Title: Liver proteome after AAV8 shRNA knockdown of Lrrc58 in male C57BL/6J mice

The study proposes that LRRC58 is the substrate adaptor of a cullin-RING E3 ubiquitin ligase that marks cysteine dioxygenase (CDO1) for proteasomal degradation. CDO1 is the rate-limiting enzyme that turns cysteine toward hypotaurine and taurine, and taurine supports cholesterol disposal as bile acids. Male C57BL/6J mice received a liver-tropic AAV8 vector carrying an shRNA against Lrrc58 or a scrambled control. Livers were analysed two weeks later on a chow diet.

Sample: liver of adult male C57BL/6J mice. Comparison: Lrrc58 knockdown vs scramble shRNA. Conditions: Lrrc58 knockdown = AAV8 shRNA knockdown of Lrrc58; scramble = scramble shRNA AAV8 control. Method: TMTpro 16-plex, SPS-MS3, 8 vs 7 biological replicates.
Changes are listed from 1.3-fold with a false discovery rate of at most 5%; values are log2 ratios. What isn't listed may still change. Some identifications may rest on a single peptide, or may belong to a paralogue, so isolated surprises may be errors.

Of 7908 proteins tested, 15 were higher and 21 lower in “Lrrc58 knockdown” than in “scramble”.

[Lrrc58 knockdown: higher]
symbol	name	log2_ratio	replicates_agreeing
Cdo1	Cysteine dioxygenase type 1	+4.2	8/8
Chchd7	Coiled-coil-helix-coiled-coil-helix domain-containing protein 7	+0.9	8/8
Pet100	Protein PET100 homolog, mitochondrial	+0.7	8/8
Cbr3	Carbonyl reductase [NADPH] 3	+0.5	8/8
Cyp39a1	24-hydroxycholesterol 7-alpha-hydroxylase	+0.5	8/8
Cmc2	COX assembly mitochondrial protein 2 homolog	+0.5	7/8
Amt	Aminomethyltransferase, mitochondrial	+0.5	8/8
Fam185a	Protein FAM185A	+0.4	8/8
Ugt1a9	UDP-glucuronosyltransferase 1A9	+0.4	8/8
Endog	Endonuclease G, mitochondrial	+0.4	8/8
Wfikkn2	WAP, Kazal, immunoglobulin, Kunitz and NTR domain-containing protein 2	+0.4	8/8
Coa5	Cytochrome c oxidase assembly factor 5	+0.4	8/8
Dmac2l	ATP synthase subunit s, mitochondrial	+0.4	8/8
Pigw	Glucosaminyl-phosphatidylinositol-acyltransferase PIGW	+0.4	8/8
Uqcc3	Ubiquinol-cytochrome-c reductase complex assembly factor 3	+0.4	8/8

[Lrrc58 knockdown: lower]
symbol	protein	log2_ratio	replicates_agreeing
Mob3a	MOB kinase activator 3A	-1.6	8/8
Lrrc58	Leucine-rich repeat-containing protein 58	-1.5	8/8
Fgd2	FYVE, RhoGEF and PH domain-containing protein 2	-0.8	8/8
Pdia3	Protein disulfide-isomerase A3	-0.8	8/8
Atp6v0c	V-type proton ATPase 16 kDa proteolipid subunit c	-0.7	8/8
Hsd17b11	Estradiol 17-beta-dehydrogenase 11	-0.6	8/8
Ftl1	Ferritin light chain 1	-0.6	8/8
Bpnt1	3'(2'),5'-bisphosphate nucleotidase 1	-0.6	8/8
Pnp	Purine nucleoside phosphorylase	-0.6	8/8
Xylb	Xylulose kinase	-0.5	8/8
Alg6	Dolichyl pyrophosphate Man9GlcNAc2 alpha-1,3-glucosyltransferase	-0.5	8/8
Cmtm4	CKLF-like MARVEL transmembrane domain-containing protein 4	-0.5	8/8
Stbd1	Starch-binding domain-containing protein 1	-0.5	8/8
Slc23a2	Solute carrier family 23 member 2	-0.4	8/8
Ppfia1	Ppfia1 protein	-0.4	8/8
Mitd1	MIT domain-containing protein 1	-0.4	8/8
Hectd4	HECT domain E3 ubiquitin protein ligase 4	-0.4	8/8
Prex2	Phosphatidylinositol 3,4,5-trisphosphate-dependent Rac exchanger 2 protein	-0.4	8/8
Myo9b	Unconventional myosin-IXb	-0.4	8/8
Cpne3	Copine-3	-0.4	8/8
Fam107b	Protein FAM107B	-0.4	8/8

Cysteine dioxygenase rises far more than any other protein, which fits a loss of its degradation when LRRC58 is depleted. Most other changes are modest. Several small mitochondrial respiratory-chain assembly factors (Chchd7, Pet100, Cmc2, Coa5, Uqcc3) and the bile-acid enzyme Cyp39a1 are slightly higher.